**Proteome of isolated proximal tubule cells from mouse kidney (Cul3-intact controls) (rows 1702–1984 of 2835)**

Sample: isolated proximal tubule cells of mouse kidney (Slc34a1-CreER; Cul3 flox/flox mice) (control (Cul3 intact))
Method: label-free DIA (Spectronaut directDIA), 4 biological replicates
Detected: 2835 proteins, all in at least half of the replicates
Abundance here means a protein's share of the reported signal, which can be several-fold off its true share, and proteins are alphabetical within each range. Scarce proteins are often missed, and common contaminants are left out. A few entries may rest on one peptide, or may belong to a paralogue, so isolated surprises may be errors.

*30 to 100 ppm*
A1cf, APOBEC1 complementation factor
Aacs, Acetoacetyl-CoA synthetase
Aadacl2, Arylacetamide deacetylase-like 2
Acss2, Acetyl-coenzyme A synthetase, cytoplasmic
Adck1, AarF domain-containing protein kinase 1
Adk, Adenosine kinase
Adsl, Adenylosuccinate lyase
Agt, Angiotensinogen
Ahnak, PDZ domain-containing protein
Aldh16a1, Aldehyde dehydrogenase family 16 member A1
Alg2, Alpha-1,3/1,6-mannosyltransferase ALG2
Alg5, Dolichyl-phosphate beta-glucosyltransferase
Amdhd2, N-acetylglucosamine-6-phosphate deacetylase
Ap1s1, AP-1 complex subunit sigma-1A
Ap3m1, AP-3 complex subunit mu-1
Apob, Apolipoprotein B-100
Apoc1, Apolipoprotein C-I
Arcn1, Coatomer subunit delta
Arfgap2/Arfgap3, ADP-ribosylation factor GTPase-activating protein 2
Arl6ip1, ADP-ribosylation factor-like protein 6-interacting protein 1
Armc10, Armadillo repeat-containing protein 10
Asah2, Neutral ceramidase
Aspa, Aspartoacylase
Bcam, Basal cell adhesion molecule
Bclaf1, Bcl-2-associated transcription factor 1
Bpnt2, Golgi-resident adenosine 3',5'-bisphosphate 3'-phosphatase
Btd, Biotinidase
Bub3, Mitotic checkpoint protein BUB3
Cand1, Cullin-associated NEDD8-dissociated protein 1
Caprin1, Caprin-1
Cbx3, Chromobox protein homolog 3
Cct4, T-complex protein 1 subunit delta
Cd47, Leukocyte surface antigen CD47
Cdh2, Cadherin-2
Ceacam1, Cell adhesion molecule CEACAM1
Ces2e, Pyrethroid hydrolase Ces2e
Chchd7, Coiled-coil-helix-coiled-coil-helix domain-containing protein 7
Clptm1, Putative lipid scramblase CLPTM1
Cmpk2, UMP-CMP kinase 2, mitochondrial
Cnn3, Calponin-3
Commd3, COMM domain-containing protein 3
Cope, Coatomer subunit epsilon
Cops4, COP9 signalosome complex subunit 4
Cox7a2l, Cytochrome c oxidase subunit 7A2-like, mitochondrial
Creg1, Protein CREG1
Ctbp1, C-terminal-binding protein 1
Cyba, Cytochrome b-245 light chain
Cyfip2, Cytoplasmic FMR1-interacting protein 2
Dars2, Aspartate--tRNA ligase, mitochondrial
Dcps, m7GpppX diphosphatase
Dctn4, Dynactin subunit 4
Ddx39b, Spliceosome RNA helicase Ddx39b
Ddx6, Probable ATP-dependent RNA helicase DDX6
Degs1, Sphingolipid delta(4)-desaturase DES1
Dera, Deoxyribose-phosphate aldolase
Dhcr24, Delta(24)-sterol reductase
Dkc1, H/ACA ribonucleoprotein complex subunit DKC1
Dnajc5, DnaJ homolog subfamily C member 5
Dpm1, Dolichol-phosphate mannosyltransferase subunit 1
Dpp7, Dipeptidyl peptidase 2
Dpysl2, Dihydropyrimidinase-related protein 2
Dync1li1, Cytoplasmic dynein 1 light intermediate chain 1
Dynll1, Dynein light chain 1, cytoplasmic
Ears2, Nondiscriminating glutamyl-tRNA synthetase EARS2, mitochondrial
Eef1a1, Elongation factor 1-alpha 1
Eif1, Eukaryotic translation initiation factor 1
Eif2s1, Eukaryotic translation initiation factor 2 subunit 1
Eif2s2, Eukaryotic translation initiation factor 2 subunit 2
Eif3a, Eukaryotic translation initiation factor 3 subunit A
Eif3d, Eukaryotic translation initiation factor 3 subunit D
Eif3f, Eukaryotic translation initiation factor 3 subunit F
Eif3i, Eukaryotic translation initiation factor 3 subunit I
Eif4h, Eukaryotic translation initiation factor 4H
Elob, Elongin-B
Eloc, Elongin-C
Emb, Embigin
Epcam, Epithelial cell adhesion molecule
Faf2, FAS-associated factor 2
Fam98a, Protein FAM98A
Far1, Fatty acyl-CoA reductase 1
Fhl1, Four and a half LIM domains protein 1
G3bp2, Ras GTPase-activating protein-binding protein 2
Galc, Galactocerebrosidase
Galk2, N-acetylgalactosamine kinase
Gar1, H/ACA ribonucleoprotein complex subunit 1
Gars1, Glycine--tRNA ligase
Gas2, Growth arrest-specific protein 2
Gclc, Glutamate--cysteine ligase catalytic subunit
Gfer, FAD-linked sulfhydryl oxidase ALR
Ghdc, GH3 domain-containing protein
Gna14, Guanine nucleotide-binding protein subunit alpha-14
Gns, N-acetylglucosamine-6-sulfatase
Gpm6a, Neuronal membrane glycoprotein M6-a
Grb2, Growth factor receptor-bound protein 2
Guk1, Guanylate kinase
H2-K1, H-2 class I histocompatibility antigen, K-B alpha chain
H3c2, Histone H3.2
Hdhd2, Haloacid dehalogenase-like hydrolase domain-containing protein 2
Hgs, Hepatocyte growth factor-regulated tyrosine kinase substrate
Hint3, Adenosine 5'-monophosphoramidase HINT3
Hnrnph2, Heterogeneous nuclear ribonucleoprotein H2
Hsbp1, Heat shock factor-binding protein 1
Hsd11b2, 11-beta-hydroxysteroid dehydrogenase type 2
Hsd17b11, Estradiol 17-beta-dehydrogenase 11
Iars1, Isoleucine--tRNA ligase, cytoplasmic
Igbp1, Immunoglobulin-binding protein 1
Igfbp7, Insulin-like growth factor-binding protein 7
Ighg/Ighg2a, Ig gamma-2A chain C region, A allele
Ighv3-8, Ig heavy chain V region 36-60
Ilf2, Interleukin enhancer-binding factor 2
Impa1, Inositol monophosphatase 1
Itgb6, Integrin beta-6
Itih1, Inter-alpha-trypsin inhibitor heavy chain H1
Kdsr, 3-ketodihydrosphingosine reductase
Kl, Klotho
Lamtor5, Ragulator complex protein LAMTOR5
Lasp1, LIM and SH3 domain protein 1
Lgals3bp, Galectin-3-binding protein
Lias, Lipoyl synthase, mitochondrial
Lima1, LIM domain and actin-binding protein 1
Lipa, Lysosomal acid lipase/cholesteryl ester hydrolase
Luc7l2, Putative RNA-binding protein Luc7-like 2
Macf1, Microtubule-actin cross-linking factor 1, isoforms 1/2/3/4
Mapt, Microtubule-associated protein tau
Matr3, Matrin-3
Mavs, Mitochondrial antiviral-signaling protein
Mcts1, Malignant T-cell-amplified sequence 1
Micu1, Calcium uptake protein 1, mitochondrial
Misp3, MISP family member 3
Mmaa, Methylmalonic aciduria type A homolog, mitochondrial
Mpp7, MAGUK p55 subfamily member 7
Mrpl2, Large ribosomal subunit protein uL2m
Mrpl27, Large ribosomal subunit protein bL27m
Mrpl37, Large ribosomal subunit protein mL37
Mrpl51, Large ribosomal subunit protein mL51
Mrpl9, Large ribosomal subunit protein bL9m
Mrps14, Small ribosomal subunit protein uS14m
Mrps9, Small ribosomal subunit protein uS9m
Mtap, S-methyl-5'-thioadenosine phosphorylase
Mup10, Lipocln_cytosolic_FA-bd_dom domain-containing protein
Mvp, Major vault protein
Myg1, MYG1 exonuclease
Myh2, Myosin-2
Myh4, Myosin-4
Myo7a, Unconventional myosin-VIIa
Nckap1, Nck-associated protein 1
Ncln, BOS complex subunit NCLN
Ndufaf3, NADH dehydrogenase [ubiquinone] 1 alpha subcomplex assembly factor 3
Ndufaf4, NADH dehydrogenase [ubiquinone] 1 alpha subcomplex assembly factor 4
Nherf2, Na(+)/H(+) exchange regulatory cofactor NHE-RF2
Nhs, NHS actin-remodeling regulator
Nlrx1, NLR family member X1
Npepps, Puromycin-sensitive aminopeptidase
Nptn, Neuroplastin
Nqo1, NAD(P)H dehydrogenase [quinone] 1
Nt5e, 5'-nucleotidase
Nudt12, NAD-capped RNA hydrolase NUDT12
Nudt7, Peroxisomal coenzyme A diphosphatase NUDT7
Nup210, Nuclear pore membrane glycoprotein 210
Oplah, 5-oxoprolinase
Otub1, Ubiquitin thioesterase OTUB1
Oxnad1, Oxidoreductase NAD-binding domain-containing protein 1
Pa2g4, Proliferation-associated protein 2G4
Pafah1b2, Platelet-activating factor acetylhydrolase IB subunit alpha2
Paics, Bifunctional phosphoribosylaminoimidazole carboxylase/phosphoribosylaminoimidazole succinocarboxamide synthetase
Pak2, Serine/threonine-protein kinase PAK 2
Palm, Paralemmin-1
Patj, InaD-like protein
Pdlim5, PDZ and LIM domain protein 5
Pds5b, Sister chromatid cohesion protein PDS5 homolog B
Pex1, Peroxisomal ATPase PEX1
Pex14, Peroxisomal membrane protein PEX14
Pgm1, Phosphoglucomutase-1
Pgm3, Phosphoacetylglucosamine mutase
Pklr, Pyruvate kinase PKLR
Plxdc2, Plexin domain-containing protein 2
Plxna2, Plexin-A2
Pmm2, Phosphomannomutase 2
Pnpla8, Calcium-independent phospholipase A2-gamma
Pnpo, Pyridoxine-5'-phosphate oxidase
Ppic, Peptidyl-prolyl cis-trans isomerase C
Prpf40a, Pre-mRNA-processing factor 40 homolog A
Psma5, Proteasome subunit alpha type-5
Psmb1, Proteasome subunit beta type-1
Psmb3, Proteasome subunit beta type-3
Psmb4, Proteasome subunit beta type-4
Psmc2, 26S proteasome regulatory subunit 7
Psmd12, 26S proteasome non-ATPase regulatory subunit 12
Psmd14, 26S proteasome non-ATPase regulatory subunit 14
Psmd2, 26S proteasome non-ATPase regulatory subunit 2
Psmd3, 26S proteasome non-ATPase regulatory subunit 3
Psmd7, 26S proteasome non-ATPase regulatory subunit 7
Psmd8, 26S proteasome non-ATPase regulatory subunit 8
Ptbp3, Polypyrimidine tract-binding protein 3
Ptpmt1, Phosphatidylglycerophosphatase and protein-tyrosine phosphatase 1
Ptprk, Receptor-type tyrosine-protein phosphatase kappa
Pxmp2, Peroxisomal membrane protein 2
Rab11fip5, Rab11 family-interacting protein 5
Rab5a, Ras-related protein Rab-5A
Raet1e, Retinoic acid early-inducible protein 1-epsilon
Rala, Ras-related protein Ral-A
Rhoc, Rho-related GTP-binding protein RhoC
Rhot2, Mitochondrial Rho GTPase 2
Rnaset2a/Rnaset2b, Ribonuclease T2-A
Rp2, Protein XRP2
Rragc, Ras-related GTP-binding protein C
Rras2, Ras-related protein R-Ras2
Rsu1, Ras suppressor protein 1
Rtn3, Reticulon-3
RTRAF, RNA transcription, translation and transport factor protein
Ruvbl2, RuvB-like 2
S100a10, Protein S100-A10
Sap18, Histone deacetylase complex subunit SAP18
Scamp1, Secretory carrier-associated membrane protein 1
Scamp2, Secretory carrier-associated membrane protein 2
Sco1, Protein SCO1 homolog, mitochondrial
Sdcbp, Syntenin-1
Sdhaf2, Succinate dehydrogenase assembly factor 2, mitochondrial
Sdhc, Succinate dehydrogenase cytochrome b560 subunit, mitochondrial
Sec13, Protein SEC13 homolog
Sec23b, Protein transport protein Sec23B
Sec24c, Sec24-related gene family, member C (S. cerevisiae)
Sec63, Translocation protein SEC63 homolog
Selenof, Selenoprotein F
Septin2, Septin-2
Serhl, Serine hydrolase-like protein
Set, Protein SET
Sf3a1, Splicing factor 3A subunit 1
Sgta, Small glutamine-rich tetratricopeptide repeat-containing protein alpha
Sidt2, SID1 transmembrane family member 2
Sirt3, NAD-dependent protein deacetylase sirtuin-3
Slc43a2, Large neutral amino acids transporter small subunit 4
Slc47a1, Multidrug and toxin extrusion protein 1
Slc8a1, Sodium/calcium exchanger 1
Slirp, SRA stem-loop-interacting RNA-binding protein, mitochondrial
Smarca5, SWI/SNF-related matrix-associated actin-dependent regulator of chromatin subfamily A member 5
Smim1, Small integral membrane protein 1
Smim12, Small integral membrane protein 12
Smim26, Gene model 561, (NCBI)
Snx1, Sorting nexin-1
Snx27, Sorting nexin-27
Snx8, Sorting nexin-8
Sod3, Extracellular superoxide dismutase [Cu-Zn]
Spcs2, Signal peptidase complex subunit 2
Srprb, Signal recognition particle receptor subunit beta
Srrt, Serrate RNA effector molecule homolog
Srsf10, Serine/arginine-rich splicing factor 10
Srsf2, Serine/arginine-rich splicing factor 2
Stx12, Syntaxin-12
Supv3l1, ATP-dependent RNA helicase SUPV3L1, mitochondrial
Synj2bp, Synaptojanin-2-binding protein
Taco1, Translational activator of cytochrome c oxidase 1
Taf15, TAF15 RNA polymerase II, TATA box binding protein (TBP)-associated factor
Tbrg4, FAST kinase domain-containing protein 4
Tex264, Testis-expressed protein 264 homolog
Tf, Serotransferrin
Tfrc, Transferrin receptor protein 1
Timm23, Mitochondrial import inner membrane translocase subunit Tim23
Timp3, Metalloproteinase inhibitor 3
Tmem258, Dolichyl-diphosphooligosaccharide--protein glycosyltransferase subunit TMEM258
Tmem30a, Cell cycle control protein 50A
Tmx1, Thioredoxin-related transmembrane protein 1
Trappc3, Trafficking protein particle complex subunit 3
Trmt10c, tRNA methyltransferase 10 homolog C
Ttc39d, Tetratricopeptide repeat domain 39D
Tubb3, Tubulin beta-3 chain
Twf1, Twinfilin-1
Ube2l3, Ubiquitin-conjugating enzyme E2 L3
Ugdh, UDP-glucose 6-dehydrogenase
Uggt1, UDP-glucose:glycoprotein glucosyltransferase 1
Ugt1a6, UDP-glucuronosyltransferase 1A6
Upf1, Regulator of nonsense transcripts 1
Uroc1, Urocanate hydratase
Urod, Uroporphyrinogen decarboxylase
Ush1c, Harmonin
Usp48, Ubiquitin carboxyl-terminal hydrolase 48
Usp5, Ubiquitin carboxyl-terminal hydrolase 5
Vac14, Protein VAC14 homolog
Vars1, Valine--tRNA ligase
Vps26a, Vacuolar protein sorting-associated protein 26A
Ywhah, 14-3-3 protein eta
Zbtb20, Zinc finger and BTB domain-containing protein 20
Zyx, Zyxin